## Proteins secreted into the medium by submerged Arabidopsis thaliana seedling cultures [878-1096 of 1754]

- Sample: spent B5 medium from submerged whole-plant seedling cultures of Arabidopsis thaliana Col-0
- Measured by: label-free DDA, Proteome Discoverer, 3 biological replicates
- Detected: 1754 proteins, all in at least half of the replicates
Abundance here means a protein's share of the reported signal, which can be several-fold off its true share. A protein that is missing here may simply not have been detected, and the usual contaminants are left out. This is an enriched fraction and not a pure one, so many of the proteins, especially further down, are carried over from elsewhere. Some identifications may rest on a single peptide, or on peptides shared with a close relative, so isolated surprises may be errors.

878. APXS (L-ascorbate peroxidase S, chloroplastic/mitochondrial) [Q42592] [38 ppm]
879. RDL3 (Probable cysteine protease RDL3) [Q9LXW3] [38 ppm]
880. At5g04420 (Galactose oxidase/kelch repeat superfamily protein) [AT5G04420] [38 ppm]
881. MOB1A (MOB kinase activator-like 1A) [Q9FHI1] [38 ppm]
882. At3g51000 (alpha/beta-Hydrolases superfamily protein) [AT3G51000] [38 ppm]
883. HIRD11 (Dehydrin HIRD11) [Q9SLJ2] [38 ppm]
884. AT5G46870.1 (RNA-binding (RRM/RBD/RNP motifs) family protein) [38 ppm]
885. RPS14B (Small ribosomal subunit protein uS11y) [Q9CAX6] [38 ppm]
886. AT2G30200.1 (catalytics) [38 ppm]
887. AGT2 (Alanine--glyoxylate aminotransferase 2 homolog 1, mitochondrial) [Q940M2] [38 ppm]
888. PSBQ1 (Oxygen-evolving enhancer protein 3-1, chloroplastic) [Q9XFT3] [37 ppm]
889. RPS6B (Small ribosomal subunit protein eS6y) [P51430] [37 ppm]
890. CRRSP4 (Cysteine-rich repeat secretory protein 4) [Q9CAC7] [37 ppm]
891. DSK2A (Ubiquitin domain-containing protein DSK2a) [Q9SII9] [37 ppm]
892. AMC4 (Metacaspase-4) [O64517] [37 ppm]
893. At4g27270 (Probable NAD(P)H dehydrogenase (quinone) FQR1-like 1) [Q6NQE2] [37 ppm]
894. CLPB3 (Chaperone protein ClpB3, chloroplastic) [Q9LF37] [37 ppm]
895. GGP3 (Gamma-glutamyl peptidase 3) [Q9M0A5] [37 ppm]
896. CYS6 (Cysteine proteinase inhibitor 6) [Q8H0X6] [37 ppm]
897. RPL24A (Large ribosomal subunit protein eL24z) [Q42347] [37 ppm, detected in 2 of 3]
898. At2g43580 (Endochitinase At2g43580) [O24598] [37 ppm]
899. PRP2 (Proline-rich protein 2) [Q9SKP9] [36 ppm]
900. ARD3 (Acireductone dioxygenase 3) [Q8W108] [36 ppm]
901. PIN1 (Peptidyl-prolyl cis-trans isomerase Pin1) [Q9SL42] [36 ppm]
902. AT5G43960.1 (Nuclear transport factor 2 (NTF2) family protein with RNA binding (RRM-RBD-RNP motifs) domain) [36 ppm]
903. RPN7 (26S proteasome non-ATPase regulatory subunit 6 homolog) [Q93Y35] [36 ppm]
904. NDPK3 (Nucleoside diphosphate kinase III, chloroplastic/mitochondrial) [O49203] [36 ppm]
905. RABG3D (Ras-related protein RABG3d) [Q9C820] [36 ppm]
906. At1g61100 (disease resistance protein (TIR class), putative) [AT1G61100] [36 ppm, detected in 2 of 3]
907. CML9 (Calmodulin-like protein 9) [Q9S744] [36 ppm, detected in 2 of 3]
908. PIP1-2 (Aquaporin PIP1-2) [Q06611] [35 ppm]
909. PAE10 (Pectin acetylesterase 10) [Q66GM8] [35 ppm]
910. LTPG11 (Non-specific lipid transfer protein GPI-anchored 11) [Q9ZQI8] [35 ppm]
911. At3g15360 (Thioredoxin M4, chloroplastic) [Q9SEU6] [35 ppm]
912. VLN2 (Villin-2) [O81644] [35 ppm]
913. NSP5 (Thiohydroximate-O-sulfate sulfur/sulfate-lyase (nitrile-forming) NSP5) [Q93XW5] [35 ppm]
914. PRS4 (Ribose-phosphate pyrophosphokinase 4) [Q680A5] [35 ppm]
915. At1g43560 (Thioredoxin Y2, chloroplastic) [Q8L7S9] [35 ppm]
916. At2g19060 (GDSL esterase/lipase At2g19060) [O64469] [35 ppm]
917. RPS28A (Small ribosomal subunit protein eS28z/eS28y) [Q9SR73] [35 ppm]
918. AT3G05990.1 (Leucine-rich repeat (LRR) family protein) [35 ppm]
919. DIT1 (Dicarboxylate transporter 1, chloroplastic) [Q9LXV3] [35 ppm]
920. At1g72230 (Cupredoxin superfamily protein) [AT1G72230] [35 ppm]
921. At1g07440 (Tropinone reductase homolog At1g07440) [P0DKI3] [35 ppm, detected in 2 of 3]
922. CFBP1 (Fructose-1,6-bisphosphatase 1, chloroplastic) [P25851] [35 ppm]
923. ENODL17 (Early nodulin-like protein 17) [Q39131] [35 ppm]
924. At3g53970 (Probable proteasome inhibitor) [Q9M330] [34 ppm]
925. BGAL10 (Beta-galactosidase 10) [Q9FN08] [34 ppm]
926. At2g35010 (Thioredoxin O1, mitochondrial) [O64764] [34 ppm]
927. AKR2B (Ankyrin repeat domain-containing protein 2B) [Q29Q26] [34 ppm]
928. GSH1 (Glutamate--cysteine ligase, chloroplastic) [P46309] [34 ppm]
929. BCA2 (Beta carbonic anhydrase 2, chloroplastic) [P42737] [34 ppm]
930. UGD3 (UDP-glucose 6-dehydrogenase 3) [Q9LF33] [34 ppm]
931. AT4G17720.1 (RNA-binding (RRM/RBD/RNP motifs) family protein) [34 ppm]
932. CEP1 (KDEL-tailed cysteine endopeptidase CEP1) [Q9FGR9] [34 ppm]
933. At5g58330 (Malate dehydrogenase [NADP], chloroplastic) [Q8H1E2] [34 ppm]
934. At3g17130 (Plant invertase/pectin methylesterase inhibitor superfamily protein) [AT3G17130] [34 ppm]
935. RPT1A (26S proteasome regulatory subunit 7 homolog A) [Q9SSB5] [34 ppm]
936. PSL4 (Glucosidase 2 subunit beta) [Q9FM96] [34 ppm]
937. At1g23130 (Polyketide cyclase/dehydrase and lipid transport superfamily protein) [AT1G23130] [34 ppm]
938. HOL1 (Thiocyanate methyltransferase 1) [Q0WP12] [33 ppm]
939. At3g20820 (Leucine-rich repeat (LRR) family protein) [AT3G20820] [33 ppm]
940. At1g32060 (Phosphoribulokinase, chloroplastic) [P25697] [33 ppm]
941. At3g05727 (Defensin-like protein 204) [Q56XB0] [33 ppm]
942. PKP1 (Plastidial pyruvate kinase 1, chloroplastic) [Q9LIK0] [33 ppm]
943. SCPL51 (Serine carboxypeptidase-like 51) [Q67Y83] [33 ppm]
944. GSDA (Guanosine deaminase) [Q94BU8] [33 ppm]
945. HPR2 (Glyoxylate/hydroxypyruvate reductase A HPR2) [Q9CA90] [33 ppm]
946. At1g09310 (Protein of unknown function, DUF538) [AT1G09310] [32 ppm]
947. PRF3 (Profilin-3) [Q9FE63] [32 ppm]
948. GMD1 (GDP-mannose 4,6 dehydratase 1) [Q9SNY3] [32 ppm]
949. At2g21250 (NAD(P)-linked oxidoreductase superfamily protein) [AT2G21250] [32 ppm]
950. GRF8 (14-3-3-like protein G-BOX factor 14 kappa) [P48348] [32 ppm]
951. CHI3 (Probable chalcone--flavanone isomerase 3) [Q8VZW3] [32 ppm]
952. LEA14 (Probable desiccation-related protein LEA14) [O03983] [32 ppm]
953. NLP3 (Omega-amidase, chloroplastic) [Q8RUF8] [32 ppm]
954. RPL4D (Large ribosomal subunit protein uL4y) [P49691] [32 ppm]
955. At1g14010 (Transmembrane emp24 domain-containing protein p24delta7) [Q8GYG1] [32 ppm]
956. PER29 (Peroxidase 29) [Q9LSP0] [32 ppm]
957. PRXQ (Peroxiredoxin Q, chloroplastic) [Q9LU86] [32 ppm]
958. CSTF50 (Cleavage stimulation factor subunit 50) [Q8L4J2] [32 ppm]
959. At3g57890 (Tubulin binding cofactor C domain-containing protein) [AT3G57890] [32 ppm]
960. ATX1 (Copper transport protein ATX1) [Q94BT9] [31 ppm]
961. At2g21870 (Probable ATP synthase 24 kDa subunit, mitochondrial) [Q9SJ12] [31 ppm]
962. At5g18460 (Protein of Unknown Function (DUF239)) [AT5G18460] [31 ppm]
963. GATB (Glutamyl-tRNA(Gln) amidotransferase subunit B, chloroplastic/mitochondrial) [Q9FV81] [31 ppm]
964. At5g17530 (phosphoglucosamine mutase family protein) [AT5G17530] [31 ppm]
965. FAB2 (Stearoyl-[acyl-carrier-protein] 9-desaturase 7, chloroplastic) [O22832] [31 ppm]
966. HSBP (Heat shock factor-binding protein) [Q8GW48] [31 ppm]
967. HSP70-15 (Heat shock 70 kDa protein 15) [F4HQD4] [31 ppm]
968. ENODL14 (Early nodulin-like protein 14) [Q9SK27] [31 ppm]
969. RABG3A (Ras-related protein RABG3a) [Q948K8] [30 ppm]
970. LPD1 (Dihydrolipoyl dehydrogenase 1, mitochondrial) [Q9M5K3] [30 ppm]
971. RPN10 (26S proteasome non-ATPase regulatory subunit 4 homolog) [P55034] [30 ppm, detected in 2 of 3]
972. OASB (Cysteine synthase, chloroplastic/chromoplastic) [P47999] [30 ppm, detected in 2 of 3]
973. NTF2B (Nuclear transport factor 2B) [Q9C7F5] [30 ppm]
974. CCaP1 (Cytosolic calcium-binding protein 1) [Q9SXE9] [30 ppm]
975. PP16-1 (16 kDa phloem protein 1) [Q9M2T2] [30 ppm]
976. RPL13AA (Large ribosomal subunit protein uL13z) [Q9SFU1] [29 ppm]
977. AIR12 (Auxin-induced in root cultures protein 12) [Q94BT2] [29 ppm]
978. GDPD5 (Glycerophosphodiester phosphodiesterase GDPD5) [Q9C907] [29 ppm]
979. BCCP2 (Biotin carboxyl carrier protein of acetyl-CoA carboxylase 2, chloroplastic) [Q9LLC1] [29 ppm]
980. CPN10 (10 kDa chaperonin, mitochondrial) [P34893] [29 ppm]
981. PDH-E1 ALPHA (Pyruvate dehydrogenase E1 component subunit alpha-3, chloroplastic) [O24457] [29 ppm]
982. RPL32A (Large ribosomal subunit protein eL32z) [P49211] [29 ppm, detected in 2 of 3]
983. At5g55410 (Bifunctional inhibitor/lipid-transfer protein/seed storage 2S albumin superfamily protein) [AT5G55410] [29 ppm]
984. RPT6A (26S proteasome regulatory subunit 8 homolog A) [Q9C5U3] [29 ppm, detected in 2 of 3]
985. XTH18 (Probable xyloglucan endotransglucosylase/hydrolase protein 18) [Q9M0D2] [29 ppm]
986. At2g25510 (unknown protein) [AT2G25510] [29 ppm]
987. CCaP2 (Cytosolic calcium-binding protein 2) [O65370] [29 ppm]
988. FLA11 (Fasciclin-like arabinogalactan protein 11) [Q8LEJ6] [29 ppm]
989. At1g28400 (unknown protein) [AT1G28400] [29 ppm]
990. At4g27400 (Late embryogenesis abundant (LEA) protein-related) [AT4G27400] [29 ppm]
991. At5g21105 (Plant L-ascorbate oxidase) [AT5G21105] [28 ppm]
992. CARB (Carbamoyl phosphate synthase arginine-specific large chain, chloroplastic) [Q42601] [28 ppm]
993. DHAR3 (Glutathione S-transferase DHAR3, chloroplastic) [Q8LE52] [28 ppm]
994. CWINV6 (Beta-fructofuranosidase, insoluble isoenzyme CWINV6) [Q8W4S6] [28 ppm]
995. RPL35B (Large ribosomal subunit protein uL29y) [O80626] [28 ppm]
996. MOS11 (Protein MODIFIER OF SNC1 11) [Q9LZ08] [28 ppm]
997. ACT11 (Actin-11) [P53496] [28 ppm]
998. PFP-BETA2 (Pyrophosphate--fructose 6-phosphate 1-phosphotransferase subunit beta 2) [F4JGR5] [28 ppm]
999. LTPG16 (Non-specific lipid transfer protein GPI-anchored 16) [Q94AX3] [28 ppm]
1000. At4g38220 (Peptidase M20/M25/M40 family protein) [AT4G38220] [28 ppm]
1001. FBA1 (Fructose-bisphosphate aldolase 1, chloroplastic) [Q9SJU4] [28 ppm]
1002. PSBT (Photosystem II 5 kDa protein, chloroplastic) [Q39195] [27 ppm]
1003. At4g34150 (Calcium-dependent lipid-binding (CaLB domain) family protein) [AT4G34150] [27 ppm]
1004. At1g20030 (Pathogenesis-related thaumatin superfamily protein) [AT1G20030] [27 ppm]
1005. At4g39010 (Endoglucanase 24) [Q93YQ7] [27 ppm]
1006. At3g02740 (Eukaryotic aspartyl protease family protein) [AT3G02740] [27 ppm]
1007. At3g52300 (ATP synthase subunit d, mitochondrial) [Q9FT52] [27 ppm]
1008. PURA1 (Transcription factor Pur-alpha 1) [Q9SKZ1] [27 ppm]
1009. UCRY (Cytochrome b-c1 complex subunit 10, mitochondrial) [Q94K78] [27 ppm]
1010. RPN12A (26S proteasome non-ATPase regulatory subunit 8 homolog A) [Q9SGW3] [26 ppm]
1011. ASN2 (Asparagine synthetase [glutamine-hydrolyzing] 2) [Q9LV77] [26 ppm]
1012. AT5G65760.1 (Serine carboxypeptidase S28 family protein) [26 ppm]
1013. GGT3 (Glutathione hydrolase 3) [Q9M0G0] [26 ppm]
1014. At5g53850 (Probable bifunctional methylthioribulose-1-phosphate dehydratase/enolase-phosphatase E1) [Q9FN41] [26 ppm]
1015. AT5G38610.1 (Plant invertase/pectin methylesterase inhibitor superfamily protein) [26 ppm]
1016. AT3G47800.1 (Galactose mutarotase-like superfamily protein) [26 ppm]
1017. PSK1 (Phytosulfokines 1) [Q9LMY9] [26 ppm]
1018. RBP45A (Polyadenylate-binding protein RBP45A) [Q9FPJ8] [25 ppm]
1019. ADF2 (Actin-depolymerizing factor 2) [Q39251] [25 ppm]
1020. At1g11930 (Predicted pyridoxal phosphate-dependent enzyme, YBL036C type) [AT1G11930] [25 ppm]
1021. AMI1 (Amidase 1) [Q9FR37] [25 ppm]
1022. At1g02816 (Protein of unknown function, DUF538) [AT1G02816] [25 ppm]
1023. ATS1 (Glycerol-3-phosphate acyltransferase, chloroplastic) [Q43307] [25 ppm]
1024. BCA4 (Beta carbonic anhydrase 4) [Q94CE4] [25 ppm]
1025. At2g44310 (Calcium-binding EF-hand family protein) [AT2G44310] [25 ppm]
1026. SPDSYN2 (Spermidine synthase 2) [O48661] [25 ppm, detected in 2 of 3]
1027. SBT4.2 (Subtilisin-like protease SBT4.2) [O23357] [25 ppm]
1028. RPL7C (Large ribosomal subunit protein uL30x) [P60039] [25 ppm]
1029. At2g36580 (Pyruvate kinase family protein) [AT2G36580] [25 ppm]
1030. PER50 (Peroxidase 50) [Q43731] [25 ppm]
1031. At2g04690 (Pyridoxamine 5'-phosphate oxidase family protein) [AT2G04690] [25 ppm]
1032. CYFBP (Fructose-1,6-bisphosphatase, cytosolic) [Q9MA79] [25 ppm]
1033. PKSB (Type III polyketide synthase B) [Q8LDM2] [25 ppm, detected in 2 of 3]
1034. SRF6 (Protein STRUBBELIG-RECEPTOR FAMILY 6) [Q9C8M9] [24 ppm]
1035. At1g07080 (Thioredoxin superfamily protein) [AT1G07080] [24 ppm]
1036. At4g20830 (Berberine bridge enzyme-like 19) [Q9SVG4] [24 ppm]
1037. At1g64710 (Alcohol dehydrogenase-like 4) [Q8VZ49] [24 ppm]
1038. At4g12490 (pEARLI1-like lipid transfer protein 2) [Q9SU34] [24 ppm]
1039. At5g12110 (Elongation factor 1-beta 1) [Q84WM9] [24 ppm]
1040. MDH2 (Malate dehydrogenase 2, cytoplasmic) [P57106] [24 ppm]
1041. RPS2A (Small ribosomal subunit protein uS5z) [Q8L8Y0] [24 ppm, detected in 2 of 3]
1042. RPN13 (26S proteasome regulatory subunit RPN13) [O48726] [24 ppm]
1043. GDI1 (Rho GDP-dissociation inhibitor 1) [Q9SFC6] [24 ppm]
1044. At1g72060 (serine-type endopeptidase inhibitors) [AT1G72060] [24 ppm]
1045. TGG4 (Myrosinase 4) [Q8GRX1] [24 ppm]
1046. AHA1 (ATPase 1, plasma membrane-type) [P20649] [24 ppm]
1047. PYD1 (Dihydropyrimidine dehydrogenase (NADP(+)), chloroplastic) [Q9LVI9] [24 ppm]
1048. BGLU15 (Beta-glucosidase 15) [O64879] [24 ppm]
1049. RCCR (Red chlorophyll catabolite reductase, chloroplastic) [Q8LDU4] [24 ppm]
1050. AT4G29520.1 (LOCATED IN: endoplasmic reticulum, plasma membrane) [24 ppm]
1051. At4g36080 (phosphotransferases, alcohol group as acceptor) [AT4G36080] [24 ppm]
1052. At5g52840 (Probable NADH dehydrogenase [ubiquinone] 1 alpha subcomplex subunit 5, mitochondrial) [Q9FLX7] [24 ppm]
1053. RPE (Ribulose-5-phosphate-3-epimerase, chloroplastic) [Q9SAU2] [24 ppm]
1054. At2g35810 (unknown protein) [AT2G35810] [23 ppm]
1055. AT3G48720.1 (HXXXD-type acyl-transferase family protein) [23 ppm]
1056. PUR7 (Phosphoribosylaminoimidazole-succinocarboxamide synthase, chloroplastic) [P38025] [23 ppm, detected in 2 of 3]
1057. At5g46230 (Protein of unknown function, DUF538) [AT5G46230] [23 ppm]
1058. CSP41B (Chloroplast stem-loop binding protein of 41 kDa b, chloroplastic) [Q9SA52] [23 ppm]
1059. EXL3 (GDSL esterase/lipase EXL3) [Q94CH6] [23 ppm]
1060. VTC4 (Inositol-phosphate phosphatase) [Q9M8S8] [23 ppm]
1061. GLB1 (Nitrogen regulatory protein P-II homolog) [Q9ZST4] [23 ppm]
1062. CPX1 (Coproporphyrinogen-III oxidase 1, chloroplastic) [Q9LR75] [23 ppm]
1063. BGAL6 (Beta-galactosidase 6) [Q9FFN4] [23 ppm]
1064. CYS7 (Cysteine proteinase inhibitor 7) [Q8LC76] [23 ppm]
1065. RPN1A (26S proteasome non-ATPase regulatory subunit 2 homolog A) [Q9SIV2] [23 ppm]
1066. At2g27500 (Glucan endo-1,3-beta-glucosidase 14) [Q9ZQG9] [23 ppm]
1067. AGAL2 (Alpha-galactosidase 2) [Q8RX86] [22 ppm]
1068. FKBP16-3 (Peptidyl-prolyl cis-trans isomerase FKBP16-3, chloroplastic) [O22870] [22 ppm]
1069. At4g10480 (Nascent polypeptide-associated complex subunit alpha-like protein 4) [Q9SZY1] [22 ppm]
1070. P4H7 (Probable prolyl 4-hydroxylase 7) [Q8L970] [22 ppm]
1071. At3g56060 (Glucose-methanol-choline (GMC) oxidoreductase family protein) [AT3G56060] [22 ppm]
1072. atpB (ATP synthase subunit beta, chloroplastic) [P19366] [22 ppm]
1073. MMT1 (Methionine S-methyltransferase) [Q9LTB2] [22 ppm, detected in 2 of 3]
1074. HSP70-6 (Heat shock 70 kDa protein 6, chloroplastic) [Q9STW6] [22 ppm]
1075. RPS21B (Small ribosomal subunit protein eS21z) [Q9M337] [22 ppm]
1076. MSRB2 (Peptide methionine sulfoxide reductase B2, chloroplastic) [Q9C5C8] [22 ppm]
1077. HCF136 (Photosystem II stability/assembly factor HCF136, chloroplastic) [O82660] [22 ppm]
1078. HEI10 (E3 ubiquitin-protein ligase CCNB1IP1 homolog) [F4HRI2] [22 ppm]
1079. AT5G66920.1 (SKU5 similar 17) [22 ppm]
1080. AOC4 (Allene oxide cyclase 4, chloroplastic) [Q93ZC5] [22 ppm]
1081. At5g44940 (Putative FBD-associated F-box protein At5g44940) [Q9FLA3] [22 ppm]
1082. AT5G41970.1 (Metal-dependent protein hydrolase) [22 ppm]
1083. At5g10770 (Aspartyl protease family protein At5g10770) [Q8S9J6] [22 ppm]
1084. At5g03610 (GDSL esterase/lipase At5g03610) [Q9LZS7] [21 ppm]
1085. GAD2 (Glutamate decarboxylase 2) [Q42472] [21 ppm]
1086. TIF3A1 (Eukaryotic translation initiation factor 3 subunit A) [Q9LD55] [21 ppm]
1087. TIL (Temperature-induced lipocalin-1) [Q9FGT8] [21 ppm]
1088. RPS23A (Small ribosomal subunit protein uS12z) [Q9SF35] [21 ppm]
1089. At4g11393 (Putative defensin-like protein 202) [Q2V3J6] [21 ppm]
1090. SBT1.5 (Subtilisin-like protease SBT1.5) [Q9LUM3] [21 ppm]
1091. At4g21580 (oxidoreductase, zinc-binding dehydrogenase family protein) [AT4G21580] [21 ppm]
1092. SBT5.6 (Subtilisin-like protease SBT5.6) [Q9FK76] [21 ppm, detected in 2 of 3]
1093. TOL2 (TOM1-like protein 2) [Q9LNC6] [21 ppm]
1094. HSP90-7 (Endoplasmin homolog) [Q9STX5] [21 ppm]
1095. SCRL7 (Defensin-like protein 249) [P82626] [21 ppm]
1096. RANBP1B (Ran-binding protein 1 homolog b) [Q8RWG8] [21 ppm]